SDS-solubilised (hydrophobic) protein fraction of an epoxiconazole-enriched bacterial consortium (rows 1–209 of 838)

A bacterial consortium enriched on the fungicide epoxiconazole was cultured in minimal salts medium with weekly acetate. It was grown either without fungicide or with epoxiconazole or fludioxonil, and harvested after 14 days. After a soluble extract had been taken, the remaining cell debris was solubilised overnight in SDS buffer to recover less soluble and membrane-associated proteins; this fraction is shown here with all conditions taken together. Species names come from the closest match in metagenome-derived or bacterial Swiss-Prot sequences.

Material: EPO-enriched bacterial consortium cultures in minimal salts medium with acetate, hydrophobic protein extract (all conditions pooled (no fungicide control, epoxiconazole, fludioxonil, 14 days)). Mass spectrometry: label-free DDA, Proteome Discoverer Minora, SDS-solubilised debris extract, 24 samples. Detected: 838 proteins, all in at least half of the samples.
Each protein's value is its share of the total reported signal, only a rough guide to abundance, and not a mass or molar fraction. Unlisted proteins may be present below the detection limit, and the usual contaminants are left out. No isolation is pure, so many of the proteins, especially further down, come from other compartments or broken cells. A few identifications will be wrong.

| rank | gene name | description | matched species | share (%) | found in |
| --- | --- | --- | --- | --- | --- |
| 1 | mdh | Malate dehydrogenase | Delftia acidovorans | 7.3 | 24/24 |
| 2 | tuf1 | Elongation factor Tu 1 | Acidovorax sp. | 6 | 24/24 |
| 3 | groEL | Chaperonin GroEL | Delftia acidovorans | 5.8 | 24/24 |
| 4 | atpA | ATP synthase subunit alpha | Acidovorax sp. | 3.4 | 24/24 |
| 5 | atpD | ATP synthase subunit beta | Acidovorax sp. | 2.2 | 24/24 |
| 6 | ahpC | Alkyl hydroperoxide reductase C | Pseudomonas aeruginosa | 1.9 | 24/24 |
| 7 | rpoC | DNA-directed RNA polymerase subunit beta' | Delftia acidovorans | 1.8 | 24/24 |
| 8 | rpoB | DNA-directed RNA polymerase subunit beta | Delftia acidovorans | 1.8 | 24/24 |
| 9 | sucC | Succinate--CoA ligase [ADP-forming] subunit beta | Delftia acidovorans | 1.8 | 24/24 |
| 10 | fusA | Elongation factor G | Acidovorax ebreus | 1.6 | 24/24 |
| 11 | tuf1 | Elongation factor Tu | Neisseria gonorrhoeae | 1.6 | 24/24 |
| 12 | P38539 | Methanol dehydrogenase [cytochrome c] subunit 1 | Methylophilus methylotrophus | 1.6 | 24/24 |
| 13 | rplB | Large ribosomal subunit protein uL2 | Delftia acidovorans | 1.5 | 24/24 |
| 14 | atpD | ATP synthase subunit beta | Paracidovorax citrulli | 1.1 | 24/24 |
| 15 | ndk | Nucleoside diphosphate kinase | Methylibium petroleiphilum | 1.1 | 24/24 |
| 16 | atpD | ATP synthase subunit beta | Aliarcobacter butzleri | 1 | 24/24 |
| 17 | pnp | Polyribonucleotide nucleotidyltransferase | Delftia acidovorans | 0.89 | 24/24 |
| 18 | rpsC | Small ribosomal subunit protein uS3 | Acidovorax sp. | 0.89 | 24/24 |
| 19 | tuf1 | Elongation factor Tu | Paracidovorax citrulli | 0.89 | 24/24 |
| 20 | rplR | Large ribosomal subunit protein uL18 | Delftia acidovorans | 0.84 | 24/24 |
| 21 | rplA | Large ribosomal subunit protein uL1 | Paracidovorax citrulli | 0.8 | 24/24 |
| 22 | atpA | ATP synthase subunit alpha | Aliarcobacter butzleri | 0.78 | 24/24 |
| 23 | rplE | Large ribosomal subunit protein uL5 | Delftia acidovorans | 0.75 | 24/24 |
| 24 | tuf1 | Elongation factor Tu | Azoarcus sp. | 0.74 | 24/24 |
| 25 | eno | Enolase | Cupriavidus necator | 0.73 | 24/24 |
| 26 | rplC | Large ribosomal subunit protein uL3 | Delftia acidovorans | 0.73 | 24/24 |
| 27 | atpF | ATP synthase subunit b | Acidovorax sp. | 0.66 | 24/24 |
| 28 | rplJ | Large ribosomal subunit protein uL10 | Delftia acidovorans | 0.66 | 24/24 |
| 29 | rplN | Large ribosomal subunit protein uL14 | Delftia acidovorans | 0.66 | 24/24 |
| 30 | acsA | Acetyl-coenzyme A synthetase | Cupriavidus necator | 0.66 | 24/24 |
| 31 | rpsB | Small ribosomal subunit protein uS2 | Acidovorax sp. | 0.65 | 24/24 |
| 32 | moxF | Methanol dehydrogenase [cytochrome c] subunit 1 | Methylorubrum extorquens | 0.62 | 24/24 |
| 33 | tuf | Elongation factor Tu | Flavobacterium johnsoniae | 0.62 | 24/24 |
| 34 | gapA | Glyceraldehyde-3-phosphate dehydrogenase | Ralstonia nicotianae | 0.6 | 24/24 |
| 35 | atpA | ATP synthase subunit alpha | Methylobacillus flagellatus | 0.59 | 24/24 |
| 36 | aprA | Adenylylsulfate reductase subunit alpha | Megalodesulfovibrio gigas | 0.56 | 24/24 |
| 37 | aspS | Aspartate--tRNA(Asp/Asn) ligase | Methylobacillus flagellatus | 0.55 | 24/24 |
| 38 | groEL | Chaperonin GroEL | Bartonella quintana | 0.54 | 24/24 |
| 39 | rplV | Large ribosomal subunit protein uL22 | Delftia acidovorans | 0.54 | 24/24 |
| 40 | atpF | ATP synthase subunit b | Methylobacillus flagellatus | 0.53 | 24/24 |
| 41 | gdhA | NADP-specific glutamate dehydrogenase | Salmonella typhimurium | 0.53 | 24/24 |
| 42 | rplS | Large ribosomal subunit protein bL19 | Paracidovorax citrulli | 0.53 | 24/24 |
| 43 | rpoA | DNA-directed RNA polymerase subunit alpha | Delftia acidovorans | 0.53 | 24/24 |
| 44 | ilvC | Ketol-acid reductoisomerase (NADP(+)) | Delftia acidovorans | 0.51 | 24/24 |
| 45 | atpF | ATP synthase subunit b | Polaromonas sp. | 0.51 | 24/24 |
| 46 | odhA | 2-oxoglutarate dehydrogenase E1 component | Cupriavidus necator | 0.5 | 24/24 |
| 47 | rpsC | Small ribosomal subunit protein uS3 | Methylibium petroleiphilum | 0.5 | 24/24 |
| 48 | argG | Argininosuccinate synthase | Delftia acidovorans | 0.49 | 24/24 |
| 49 | rpsJ | Small ribosomal subunit protein uS10 | Paracidovorax citrulli | 0.49 | 24/24 |
| 50 | tuf2 | Elongation factor Tu 2 | Methylobacillus flagellatus | 0.47 | 24/24 |
| 51 | rpoC | DNA-directed RNA polymerase subunit beta' | Methylobacillus flagellatus | 0.47 | 24/24 |
| 52 | icd | Isocitrate dehydrogenase [NADP] | Corynebacterium efficiens | 0.47 | 24/24 |
| 53 | metE | 5-methyltetrahydropteroyltriglutamate--homocysteine methyltransferase | Paraburkholderia phymatum | 0.46 | 24/24 |
| 54 | dnaK | Chaperone protein DnaK | Acidovorax sp. | 0.45 | 24/24 |
| 55 | fusA | Elongation factor G | Paracidovorax citrulli | 0.45 | 24/24 |
| 56 | fusA | Elongation factor G 1 | Shewanella oneidensis | 0.44 | 24/24 |
| 57 | glcB | Malate synthase G | Delftia acidovorans | 0.43 | 24/24 |
| 58 | atpD | ATP synthase subunit beta | Dechloromonas aromatica | 0.42 | 24/24 |
| 59 | metN | Methionine import ATP-binding protein MetN | Albidiferax ferrireducens | 0.41 | 24/24 |
| 60 | rpsT | Small ribosomal subunit protein bS20 | Variovorax paradoxus | 0.41 | 24/24 |
| 61 | tsf | Elongation factor Ts | Acidovorax sp. | 0.4 | 24/24 |
| 62 | fusA | Elongation factor G | Methylobacillus flagellatus | 0.39 | 24/24 |
| 63 | rpsK | Small ribosomal subunit protein uS11 | Verminephrobacter eiseniae | 0.39 | 24/24 |
| 64 | adk | Adenylate kinase | Paracidovorax citrulli | 0.36 | 24/24 |
| 65 | sucC | Succinate--CoA ligase [ADP-forming] subunit beta | Bordetella petrii | 0.36 | 24/24 |
| 66 | rpsG | Small ribosomal subunit protein uS7 | Acidovorax ebreus | 0.35 | 24/24 |
| 67 | aspS | Aspartate--tRNA(Asp/Asn) ligase | Delftia acidovorans | 0.34 | 24/24 |
| 68 | ahcY | Adenosylhomocysteinase | Acidovorax ebreus | 0.33 | 24/24 |
| 69 | rpsC | Small ribosomal subunit protein uS3 | Methylobacillus flagellatus | 0.32 | 24/24 |
| 70 | rpoB | DNA-directed RNA polymerase subunit beta | Methylobacillus flagellatus | 0.32 | 24/24 |
| 71 | groEL | Chaperonin GroEL | Methylobacillus flagellatus | 0.32 | 24/24 |
| 72 | rplR | Large ribosomal subunit protein uL18 | Burkholderia multivorans | 0.31 | 24/24 |
| 73 | rpsC | Small ribosomal subunit protein uS3 | Verminephrobacter eiseniae | 0.31 | 24/24 |
| 74 | atpG | ATP synthase gamma chain | Delftia acidovorans | 0.3 | 24/24 |
| 75 | rplP | Large ribosomal subunit protein uL16 | Delftia acidovorans | 0.29 | 24/24 |
| 76 | rplK | Large ribosomal subunit protein uL11 | Delftia acidovorans | 0.28 | 24/24 |
| 77 | atpA | ATP synthase subunit alpha | Cytophaga hutchinsonii | 0.28 | 24/24 |
| 78 | rpsH | Small ribosomal subunit protein uS8 | Verminephrobacter eiseniae | 0.28 | 24/24 |
| 79 | sucB | Dihydrolipoyllysine-residue succinyltransferase component of 2-oxoglutarate dehydrogenase complex | Cupriavidus necator | 0.27 | 24/24 |
| 80 | infB | Translation initiation factor IF-2 | Acidovorax sp. | 0.26 | 24/24 |
| 81 | glmS | Glutamine--fructose-6-phosphate aminotransferase [isomerizing] | Bordetella pertussis | 0.26 | 24/24 |
| 82 | rplI | Large ribosomal subunit protein bL9 | Paraburkholderia phytofirmans | 0.26 | 24/24 |
| 83 | rplO | Large ribosomal subunit protein uL15 | Methylobacillus flagellatus | 0.25 | 24/24 |
| 84 | pckG | Phosphoenolpyruvate carboxykinase [GTP] | Bordetella bronchiseptica | 0.25 | 24/24 |
| 85 | fumC | Fumarate hydratase class II | Ralstonia nicotianae | 0.24 | 24/24 |
| 86 | rpsB | Small ribosomal subunit protein uS2 | Delftia acidovorans | 0.24 | 24/24 |
| 87 | tig | Trigger factor | Delftia acidovorans | 0.24 | 24/24 |
| 88 | rpsM | Small ribosomal subunit protein uS13 | Polaromonas sp. | 0.24 | 24/24 |
| 89 | atpD | ATP synthase subunit beta | Methylobacillus flagellatus | 0.23 | 24/24 |
| 90 | clpB | Chaperone protein ClpB | Ralstonia nicotianae | 0.23 | 24/24 |
| 91 | Reut_A2057 | 3-hydroxylaminophenol mutase | Cupriavidus pinatubonensis | 0.23 | 24/24 |
| 92 | acnB | Aconitate hydratase B | Salmonella typhimurium | 0.22 | 24/24 |
| 93 | rmpA | 3-hexulose-6-phosphate synthase | Methylomonas aminofaciens | 0.22 | 24/24 |
| 94 | rplD | Large ribosomal subunit protein uL4 | Acidovorax sp. | 0.2 | 24/24 |
| 95 | phaP | Phasin | Delftia acidovorans | 0.2 | 24/24 |
| 96 | rpsU | Small ribosomal subunit protein bS21 | Leptothrix cholodnii | 0.19 | 24/24 |
| 97 | groEL | Chaperonin GroEL | Neisseria gonorrhoeae | 0.19 | 24/24 |
| 98 | leuA | 2-isopropylmalate synthase | Polaromonas sp. | 0.19 | 24/24 |
| 99 | argH | Argininosuccinate lyase | Acidovorax ebreus | 0.18 | 24/24 |
| 100 | adk | Adenylate kinase | Neisseria cinerea | 0.18 | 24/24 |
| 101 | rplA | Large ribosomal subunit protein uL1 | Methylococcus capsulatus | 0.18 | 24/24 |
| 102 | rpsL | Small ribosomal subunit protein uS12 | Acidovorax sp. | 0.18 | 24/24 |
| 103 | atpA | ATP synthase subunit alpha | Verminephrobacter eiseniae | 0.17 | 24/24 |
| 104 | groEL | Chaperonin GroEL | Agrobacterium fabrum | 0.17 | 24/24 |
| 105 | rplJ | Large ribosomal subunit protein uL10 | Verminephrobacter eiseniae | 0.17 | 24/24 |
| 106 | atpA | ATP synthase subunit alpha | Pseudoalteromonas translucida | 0.17 | 24/24 |
| 107 | eno | Enolase | Paracidovorax citrulli | 0.17 | 24/24 |
| 108 | rplL | Large ribosomal subunit protein bL12 | Polaromonas sp. | 0.16 | 24/24 |
| 109 | rpsR | Small ribosomal subunit protein bS18 | Paracidovorax citrulli | 0.16 | 24/24 |
| 110 | rplN | Large ribosomal subunit protein uL14 | Methylobacillus flagellatus | 0.16 | 24/24 |
| 111 | hisF | Imidazole glycerol phosphate synthase subunit HisF | Polaromonas sp. | 0.16 | 24/24 |
| 112 | rpsG | Small ribosomal subunit protein uS7 | Aliarcobacter butzleri | 0.15 | 24/24 |
| 113 | tuf1 | Elongation factor Tu | Aromatoleum aromaticum | 0.15 | 24/24 |
| 114 | ilvC | Ketol-acid reductoisomerase (NADP(+)) | Paracidovorax citrulli | 0.15 | 24/24 |
| 115 | rplD | Large ribosomal subunit protein uL4 | Paracidovorax citrulli | 0.15 | 24/24 |
| 116 | rplB | Large ribosomal subunit protein uL2 | Methylobacillus flagellatus | 0.15 | 24/24 |
| 117 | gltA | Citrate synthase | Bartonella doshiae | 0.15 | 24/24 |
| 118 | ndk | Nucleoside diphosphate kinase | Alkalilimnicola ehrlichii | 0.15 | 24/24 |
| 119 | acnB | Aconitate hydratase B | Pseudomonas aeruginosa | 0.15 | 24/24 |
| 120 | acpP | Acyl carrier protein | Acidovorax ebreus | 0.14 | 24/24 |
| 121 | ppa | Inorganic pyrophosphatase | Vibrio cholerae | 0.14 | 24/24 |
| 122 | hfq | RNA-binding protein Hfq | Methylobacillus flagellatus | 0.14 | 24/24 |
| 123 | rplS | Large ribosomal subunit protein bL19 | Methylobacillus flagellatus | 0.14 | 24/24 |
| 124 | tuf | Elongation factor Tu | Geobacillus sp. | 0.14 | 24/24 |
| 125 | rplT | Large ribosomal subunit protein bL20 | Verminephrobacter eiseniae | 0.14 | 24/24 |
| 126 | rplO | Large ribosomal subunit protein uL15 | Variovorax paradoxus | 0.14 | 24/24 |
| 127 | rplF | Large ribosomal subunit protein uL6 | Methylobacillus flagellatus | 0.13 | 24/24 |
| 128 | pyrH | Uridylate kinase | Albidiferax ferrireducens | 0.13 | 24/24 |
| 129 | ppc | Phosphoenolpyruvate carboxylase | Verminephrobacter eiseniae | 0.13 | 24/24 |
| 130 | rpmB | Large ribosomal subunit protein bL28 | Acidovorax ebreus | 0.13 | 24/24 |
| 131 | rpsD1 | Small ribosomal subunit protein uS4 | Methylobacillus flagellatus | 0.13 | 24/24 |
| 132 | atpD2 | ATP synthase subunit beta 2 | Paraburkholderia xenovorans | 0.13 | 24/24 |
| 133 | rpsU | Small ribosomal subunit protein bS21 | Delftia acidovorans | 0.13 | 24/24 |
| 134 | purA | Adenylosuccinate synthetase | Paracidovorax citrulli | 0.13 | 24/24 |
| 135 | htpG | Chaperone protein HtpG | Albidiferax ferrireducens | 0.13 | 24/24 |
| 136 | fabH | Beta-ketoacyl-[acyl-carrier-protein] synthase III | Delftia acidovorans | 0.13 | 24/24 |
| 137 | tuf | Elongation factor Tu | Mycolicibacterium gilvum | 0.13 | 24/24 |
| 138 | efp | Elongation factor P | Acidovorax ebreus | 0.13 | 24/24 |
| 139 | rplF | Large ribosomal subunit protein uL6 | Acidovorax ebreus | 0.12 | 24/24 |
| 140 | rplY | Large ribosomal subunit protein bL25 | Acidovorax ebreus | 0.12 | 24/24 |
| 141 | glyA1 | Serine hydroxymethyltransferase 1 | Ralstonia nicotianae | 0.12 | 24/24 |
| 142 | rpoC | DNA-directed RNA polymerase subunit beta' | Acidovorax ebreus | 0.12 | 24/24 |
| 143 | rmpB | 3-hexulose-6-phosphate isomerase | Methylomonas aminofaciens | 0.12 | 24/24 |
| 144 | atpD | ATP synthase subunit beta | Delftia acidovorans | 0.12 | 24/24 |
| 145 | adh | Aldehyde dehydrogenase | Paracoccus denitrificans | 0.12 | 24/24 |
| 146 | ilvC | Ketol-acid reductoisomerase (NADP(+)) | Aliarcobacter butzleri | 0.12 | 24/24 |
| 147 | rplE | Large ribosomal subunit protein uL5 | Methylobacillus flagellatus | 0.11 | 24/24 |
| 148 | guaB | Inosine-5'-monophosphate dehydrogenase | Halalkalibacterium halodurans | 0.11 | 24/24 |
| 149 | pnp | Polyribonucleotide nucleotidyltransferase | Acidovorax ebreus | 0.1 | 24/24 |
| 150 | aceE | Pyruvate dehydrogenase E1 component | Pseudomonas aeruginosa | 0.1 | 24/24 |
| 151 | rplY | Large ribosomal subunit protein bL25 | Methylobacillus flagellatus | 0.1 | 24/24 |
| 152 | rplO | Large ribosomal subunit protein uL15 | Verminephrobacter eiseniae | 0.1 | 24/24 |
| 153 | secA | Protein translocase subunit SecA | Methylobacillus flagellatus | 0.1 | 24/24 |
| 154 | rplK | Large ribosomal subunit protein uL11 | Neisseria gonorrhoeae | 0.1 | 24/24 |
| 155 | tig | Trigger factor | Polaromonas sp. | 0.1 | 24/24 |
| 156 | rpsE | Small ribosomal subunit protein uS5 | Methylobacillus flagellatus | 0.1 | 24/24 |
| 157 | rpsB | Small ribosomal subunit protein uS2 | Methylobacillus flagellatus | 0.1 | 24/24 |
| 158 | pnp | Polyribonucleotide nucleotidyltransferase | Methylobacillus flagellatus | 0.098 | 24/24 |
| 159 | dnaK | Chaperone protein DnaK | Variovorax paradoxus | 0.098 | 24/24 |
| 160 | rplD | Large ribosomal subunit protein uL4 | Methylobacillus flagellatus | 0.098 | 24/24 |
| 161 | atpD | ATP synthase subunit beta | Paramagnetospirillum magneticum | 0.098 | 24/24 |
| 162 | htpG | Chaperone protein HtpG | Verminephrobacter eiseniae | 0.098 | 24/24 |
| 163 | hfq | RNA-binding protein Hfq | Janthinobacterium sp. | 0.097 | 24/24 |
| 164 | ahcY | Adenosylhomocysteinase | Ralstonia nicotianae | 0.097 | 24/24 |
| 165 | rplK | Large ribosomal subunit protein uL11 | Polaromonas sp. | 0.097 | 22/24 |
| 166 | rplV | Large ribosomal subunit protein uL22 | Methylobacillus flagellatus | 0.095 | 24/24 |
| 167 | metE | 5-methyltetrahydropteroyltriglutamate--homocysteine methyltransferase | Alkalilimnicola ehrlichii | 0.095 | 24/24 |
| 168 | rpoC | DNA-directed RNA polymerase subunit beta' | Aliarcobacter butzleri | 0.094 | 24/24 |
| 169 | oprF | Outer membrane porin F | Pseudomonas aeruginosa | 0.093 | 24/24 |
| 170 | rpoB | DNA-directed RNA polymerase subunit beta | Acidovorax ebreus | 0.093 | 24/24 |
| 171 | recA | Protein RecA | Delftia acidovorans | 0.092 | 24/24 |
| 172 | pnp | Polyribonucleotide nucleotidyltransferase | Paracidovorax citrulli | 0.091 | 24/24 |
| 173 | proS | Proline--tRNA ligase | Delftia acidovorans | 0.09 | 24/24 |
| 174 | tal | Transaldolase | Methylibium petroleiphilum | 0.09 | 24/24 |
| 175 | tuf1 | Elongation factor Tu | Bordetella avium | 0.088 | 24/24 |
| 176 | rpsB | Small ribosomal subunit protein uS2 | Aliarcobacter butzleri | 0.088 | 24/24 |
| 177 | mscL | Large-conductance mechanosensitive channel | Methylobacillus flagellatus | 0.085 | 24/24 |
| 178 | atpA | ATP synthase subunit alpha | Methylocella silvestris | 0.084 | 24/24 |
| 179 | rplC | Large ribosomal subunit protein uL3 | Methylobacillus flagellatus | 0.084 | 24/24 |
| 180 | secA | Protein translocase subunit SecA | Delftia acidovorans | 0.084 | 24/24 |
| 181 | atpA | ATP synthase subunit alpha | Rhizobium leguminosarum | 0.083 | 24/24 |
| 182 | dnaJ | Chaperone protein DnaJ | Delftia acidovorans | 0.083 | 24/24 |
| 183 | argB | Acetylglutamate kinase | Methylibium petroleiphilum | 0.082 | 24/24 |
| 184 | clpX | ATP-dependent Clp protease ATP-binding subunit ClpX | Delftia acidovorans | 0.082 | 24/24 |
| 185 | nuoC | NADH-quinone oxidoreductase subunit C | Delftia acidovorans | 0.081 | 24/24 |
| 186 | atpD | ATP synthase subunit beta | Agrobacterium fabrum | 0.08 | 24/24 |
| 187 | tuf1 | Elongation factor Tu | Sinorhizobium medicae | 0.079 | 24/24 |
| 188 | atpA | ATP synthase subunit alpha | Lactobacillus acidophilus | 0.078 | 24/24 |
| 189 | Ajs_0357 | Putative glutamate--cysteine ligase 2 | Acidovorax sp. | 0.078 | 24/24 |
| 190 | trpB | Tryptophan synthase beta chain | Bordetella petrii | 0.078 | 24/24 |
| 191 | groES | Co-chaperonin GroES | Delftia acidovorans | 0.075 | 24/24 |
| 192 | rplA | Large ribosomal subunit protein uL1 | Delftia acidovorans | 0.075 | 24/24 |
| 193 | hppA | K(+)-stimulated pyrophosphate-energized proton pump | Carboxydothermus hydrogenoformans | 0.075 | 24/24 |
| 194 | aspS | Aspartate--tRNA ligase | Pectobacterium carotovorum | 0.075 | 24/24 |
| 195 | groEL | Chaperonin GroEL | Acidovorax sp. | 0.075 | 24/24 |
| 196 | nuoI | NADH-quinone oxidoreductase subunit I | Polaromonas sp. | 0.074 | 24/24 |
| 197 | metG | Methionine--tRNA ligase | Acidovorax sp. | 0.073 | 24/24 |
| 198 | rpsE | Small ribosomal subunit protein uS5 | Delftia acidovorans | 0.073 | 24/24 |
| 199 | rplD | Large ribosomal subunit protein uL4 | Delftia acidovorans | 0.072 | 24/24 |
| 200 | groEL | Chaperonin GroEL | Dinoroseobacter shibae | 0.072 | 24/24 |
| 201 | gyrB | Antibiotic resistant DNA gyrase subunit B | Neisseria gonorrhoeae | 0.07 | 24/24 |
| 202 | rplQ | Large ribosomal subunit protein bL17 | Delftia acidovorans | 0.069 | 24/24 |
| 203 | prpE | Propionate--CoA ligase | Escherichia coli | 0.069 | 24/24 |
| 204 | rpoB | DNA-directed RNA polymerase subunit beta | Aliarcobacter butzleri | 0.068 | 24/24 |
| 205 | rplL | Large ribosomal subunit protein bL12 | Brucella ovis | 0.068 | 24/24 |
| 206 | rpsB | Small ribosomal subunit protein uS2 | Aromatoleum aromaticum | 0.068 | 24/24 |
| 207 | rpoB | DNA-directed RNA polymerase subunit beta | Burkholderia vietnamiensis | 0.068 | 24/24 |
| 208 | rpoA | DNA-directed RNA polymerase subunit alpha | Methylobacillus flagellatus | 0.066 | 24/24 |
| 209 | tufA | Elongation factor Tu | Rhizobium radiobacter | 0.065 | 24/24 |

This is a crude debris extract, so abundant cytosolic proteins still lead the list. Malate dehydrogenase, elongation factor Tu and GroEL are at the top. Membrane-bound ATP synthase is well represented, including several copies of its b subunit, alongside RNA polymerase and ribosomal proteins.